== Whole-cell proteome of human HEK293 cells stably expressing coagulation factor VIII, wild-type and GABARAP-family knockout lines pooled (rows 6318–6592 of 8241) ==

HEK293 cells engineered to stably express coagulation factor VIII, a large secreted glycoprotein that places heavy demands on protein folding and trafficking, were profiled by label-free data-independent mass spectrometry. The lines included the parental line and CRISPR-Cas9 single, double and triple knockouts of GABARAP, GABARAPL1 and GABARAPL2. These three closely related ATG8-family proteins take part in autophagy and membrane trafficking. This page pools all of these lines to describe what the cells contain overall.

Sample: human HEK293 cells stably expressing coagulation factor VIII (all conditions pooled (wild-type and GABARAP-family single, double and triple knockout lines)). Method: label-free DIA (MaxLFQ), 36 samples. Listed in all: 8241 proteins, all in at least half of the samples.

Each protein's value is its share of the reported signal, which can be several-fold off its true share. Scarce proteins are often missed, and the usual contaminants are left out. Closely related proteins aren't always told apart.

rank	gene	share (ppm)	seen in
6318	CCDC90B	6.8	35/36
6319	MLLT11	6.8	36/36
6320	HOXA10	6.8	34/36
6321	TAF1C	6.8	36/36
6322	MIB2	6.8	36/36
6323	SH2D4A	6.8	36/36
6324	HEY1	6.8	36/36
6325	FAM117B	6.8	36/36
6326	TPRG1L	6.8	36/36
6327	CFAP97	6.8	36/36
6328	EEF1AKMT2	6.8	36/36
6329	FBLIM1	6.8	36/36
6330	SETMAR	6.8	36/36
6331	ZNF317	6.8	36/36
6332	AFTPH	6.7	36/36
6333	CUL7	6.7	36/36
6334	JMJD1C	6.7	36/36
6335	C2CD2L	6.7	36/36
6336	IFITM1	6.7	36/36
6337	STX3	6.7	36/36
6338	GABPB1	6.7	36/36
6339	SASH1	6.7	36/36
6340	USP40	6.7	36/36
6341	ANKRD27	6.7	36/36
6342	ADIPOR2	6.7	36/36
6343	ANKRD39	6.7	36/36
6344	PDCD7	6.7	36/36
6345	PARP9	6.7	36/36
6346	IREB2	6.7	36/36
6347	MSX2	6.7	35/36
6348	ROR2	6.6	36/36
6349	ZNF668	6.6	36/36
6350	PIMREG	6.6	36/36
6351	TIAM1	6.6	36/36
6352	ELOVL4	6.6	36/36
6353	SCAP	6.6	36/36
6354	NEK6	6.6	36/36
6355	SNX24	6.6	36/36
6356	LDLR	6.6	36/36
6357	SH3D19	6.6	36/36
6358	CTDSP1	6.6	36/36
6359	GCC1	6.6	36/36
6360	PGS1	6.6	36/36
6361	REEP6	6.6	36/36
6362	FASTKD1	6.6	36/36
6363	HECA	6.6	36/36
6364	PIGX	6.6	34/36
6365	FAAP100	6.6	35/36
6366	C8orf82	6.6	36/36
6367	NOVA2	6.6	34/36
6368	RRAS	6.6	36/36
6369	VAMP4	6.6	36/36
6370	PXDN	6.6	35/36
6371	NAB2	6.6	36/36
6372	NFKBIL1	6.5	36/36
6373	POC5	6.5	36/36
6374	ZDHHC6	6.5	36/36
6375	NIPA1	6.5	35/36
6376	CDS1	6.5	36/36
6377	CACTIN	6.5	36/36
6378	CLUAP1	6.5	36/36
6379	PLPP1	6.5	36/36
6380	SLC7A2	6.5	36/36
6381	PECR	6.5	36/36
6382	PANK3	6.5	36/36
6383	SLC25A25	6.5	36/36
6384	NT5DC4	6.5	29/36
6385	SPAG1	6.5	36/36
6386	P3H2	6.5	34/36
6387	NR2C1	6.5	36/36
6388	FAM118A	6.5	36/36
6389	RTTN	6.5	36/36
6390	SORL1	6.5	36/36
6391	EHD3	6.5	36/36
6392	FHAD1	6.5	26/36
6393	PTCD2	6.5	36/36
6394	DOCK6	6.5	36/36
6395	DTWD2	6.5	36/36
6396	SMARCD3	6.5	36/36
6397	PTPN14	6.5	36/36
6398	TMEM131	6.4	36/36
6399	FAM184A	6.4	36/36
6400	TAF1B	6.4	36/36
6401	DOCK5	6.4	36/36
6402	FAM168A	6.4	36/36
6403	TBC1D22A	6.4	36/36
6404	SERAC1	6.4	36/36
6405	FUT4	6.4	35/36
6406	MCEE	6.4	36/36
6407	LYSMD2	6.4	36/36
6408	ENGASE	6.4	36/36
6409	DLX6	6.4	32/36
6410	PIEZO1	6.4	36/36
6411	SNAPC4	6.4	36/36
6412	ORC1	6.4	36/36
6413	FOXO3B	6.4	36/36
6414	FIG4	6.4	36/36
6415	VAMP8	6.4	34/36
6416	PEX12	6.4	36/36
6417	MINK1	6.4	36/36
6418	TGOLN2	6.4	36/36
6419	RUSC1	6.4	36/36
6420	PRKG1	6.3	36/36
6421	PHACTR2	6.3	36/36
6422	BRCA1	6.3	36/36
6423	MTNAP1	6.3	36/36
6424	MKS1	6.3	33/36
6425	SNX13	6.3	36/36
6426	KHK	6.3	32/36
6427	LRRC20	6.3	36/36
6428	CFAP410	6.3	36/36
6429	GFOD1	6.3	35/36
6430	MTFMT	6.3	36/36
6431	GATAD1	6.3	36/36
6432	CYBA	6.3	36/36
6433	SEC14L1	6.3	36/36
6434	DYM	6.3	36/36
6435	FBXO28	6.3	36/36
6436	MOXD1	6.3	36/36
6437	POM121	6.3	36/36
6438	PTS	6.3	36/36
6439	CDK18	6.3	36/36
6440	DTNB	6.3	36/36
6441	GOLGA1	6.3	36/36
6442	CPAP	6.2	36/36
6443	PAFAH2	6.2	36/36
6444	RCOR2	6.2	36/36
6445	RTL8A	6.2	36/36
6446	CTSH	6.2	36/36
6447	NUMBL	6.2	36/36
6448	ZFYVE21	6.2	36/36
6449	PLSCR3	6.2	34/36
6450	COL4A1	6.2	36/36
6451	SGK3	6.2	36/36
6452	PNMA1	6.2	36/36
6453	SCFD2	6.2	36/36
6454	MAF1	6.2	36/36
6455	JMJD7	6.2	36/36
6456	GLRX	6.2	36/36
6457	STRADA	6.2	36/36
6458	E2F3	6.2	36/36
6459	TMPPE	6.2	36/36
6460	MTRES1	6.2	36/36
6461	HDAC4	6.2	36/36
6462	BRF1	6.2	36/36
6463	TMUB1	6.2	36/36
6464	FCHSD2	6.2	36/36
6465	C18orf21	6.2	36/36
6466	SMUG1	6.2	36/36
6467	PEDS1	6.1	36/36
6468	BLTP2	6.1	36/36
6469	PET117	6.1	36/36
6470	NCBP2AS2	6.1	36/36
6471	SNX14	6.1	36/36
6472	PTPN12	6.1	36/36
6473	SNX19	6.1	36/36
6474	NBEA	6.1	36/36
6475	DYNC2LI1	6.1	36/36
6476	FIRRM	6.1	36/36
6477	FAM83D	6.1	36/36
6478	MAPT	6.1	36/36
6479	PRR14L	6.1	36/36
6480	GRN	6.1	36/36
6481	COLEC12	6.1	33/36
6482	ZFYVE1	6.1	36/36
6483	C7orf25	6.1	36/36
6484	PTAR1	6.1	36/36
6485	TUT1	6.1	36/36
6486	PIP5K1C	6.1	36/36
6487	C1GALT1	6.1	36/36
6488	SP3	6.1	36/36
6489	RASSF8	6.1	36/36
6490	MXRA8	6.1	36/36
6491	CWC25	6.1	36/36
6492	CRACD	6.1	36/36
6493	MGRN1	6.1	36/36
6494	DEPTOR	6.1	36/36
6495	ABL1	6.1	36/36
6496	RNASEH1	6.1	36/36
6497	ENDOG	6.1	36/36
6498	ARFGEF3	6.1	36/36
6499	VRK3	6.1	36/36
6500	TTC3	6.1	36/36
6501	ING1	6.1	36/36
6502	PLEKHG3	6	36/36
6503	RFLNB	6	30/36
6504	BIN3	6	36/36
6505	MCUB	6	36/36
6506	SNCG	6	36/36
6507	RNF34	6	36/36
6508	PTPN3	6	36/36
6509	CEP192	6	36/36
6510	PABIR1	6	36/36
6511	SYNRG	6	36/36
6512	PLD2	6	36/36
6513	ASAP2	6	36/36
6514	DSTYK	6	36/36
6515	CPLX1	6	36/36
6516	SLC35E1	6	36/36
6517	MTFR1	6	36/36
6518	CIR1	6	36/36
6519	PIK3R1	6	36/36
6520	MED13L	6	36/36
6521	ACSM3	6	36/36
6522	ZNF721	6	35/36
6523	ALG10/ALG10B	6	36/36
6524	UVSSA	6	36/36
6525	PHF12	6	36/36
6526	TACC2	5.9	36/36
6527	PMM1	5.9	36/36
6528	FBXW2	5.9	36/36
6529	IFT52	5.9	36/36
6530	SLC11A2	5.9	36/36
6531	DGKA	5.9	30/36
6532	USP38	5.9	36/36
6533	TRIM41	5.9	36/36
6534	DIRAS1	5.9	36/36
6535	TTC39C	5.9	36/36
6536	AP4S1	5.9	36/36
6537	GLB1L2	5.9	36/36
6538	MRC2	5.9	36/36
6539	TMEM120B	5.9	36/36
6540	RNF115	5.9	36/36
6541	HSPB8	5.9	27/36
6542	RAD54L	5.9	36/36
6543	IMPA2	5.9	36/36
6544	MINDY1	5.9	36/36
6545	TMED3	5.9	36/36
6546	BTD	5.9	36/36
6547	PIGL	5.9	36/36
6548	ATF2	5.9	36/36
6549	TIMP3	5.8	36/36
6550	SMIM15	5.8	31/36
6551	GNPTG	5.8	36/36
6552	VMA22	5.8	36/36
6553	MAST2	5.8	36/36
6554	ZNF385A	5.8	36/36
6555	ZNF618	5.8	36/36
6556	LLGL2	5.8	36/36
6557	SRRD	5.8	36/36
6558	PNMA8A	5.8	36/36
6559	KLHDC2	5.8	36/36
6560	SEPTIN4	5.8	35/36
6561	DNAJC14	5.8	34/36
6562	ARSB	5.8	36/36
6563	DHRS13	5.8	36/36
6564	SLITRK5	5.8	36/36
6565	CMIP	5.8	36/36
6566	LSM11	5.8	36/36
6567	DYNC2I2	5.8	36/36
6568	CA12	5.8	36/36
6569	EPHA5	5.8	35/36
6570	LENG1	5.8	36/36
6571	HJURP	5.7	36/36
6572	CHDH	5.7	36/36
6573	SMAD3	5.7	36/36
6574	ANKRD46	5.7	36/36
6575	DOCK9	5.7	36/36
6576	RCAN1	5.7	36/36
6577	APTX	5.7	36/36
6578	CSPP1	5.7	36/36
6579	SELENOK	5.7	36/36
6580	ZFP62	5.7	36/36
6581	ADAM9	5.7	36/36
6582	KDM1B	5.7	36/36
6583	CHTF8	5.7	36/36
6584	TEDC1	5.7	36/36
6585	ING5	5.7	36/36
6586	GATC	5.7	36/36
6587	POLR1H	5.7	36/36
6588	IQCJ-SCHIP1	5.7	36/36
6589	TTC17	5.7	36/36
6590	MSRA	5.7	36/36
6591	ATP11B	5.7	36/36
6592	ICE1	5.6	36/36